DTYMK, dTMP kinase in Gallus gallus [A0A1D5PKC2]

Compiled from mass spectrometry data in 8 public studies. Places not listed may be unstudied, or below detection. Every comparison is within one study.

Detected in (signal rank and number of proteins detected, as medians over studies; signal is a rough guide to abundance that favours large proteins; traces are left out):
chondrogenic micromass culture; no. 1200 of 5900 (1 study)
skeletal muscle; no. 540 of 1000 (1 study)
midbrain; no. 1400 of 5800 (1 study)
DT40 cells; no. 1600 of 5100 (2 studies, 1400 to 1700)
brain; no. 1800 of 6300 (1 study)
liver; no. 1700 of 5300 (1 study)
bursa of Fabricius (Gallus gallus with Reticuloendotheliosis virus); no. 2900 of 5600 (1 study)

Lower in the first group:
day 15 vs day 1 of chondrogenic culture [chondrogenic micromass cultures from chicken embryonic limb bud chondroprogenitor cells]: 2.8-fold (n=3)
day 6 vs day 1 of chondrogenic culture [chondrogenic micromass cultures from chicken embryonic limb bud chondroprogenitor cells]: 1.5-fold (n=3)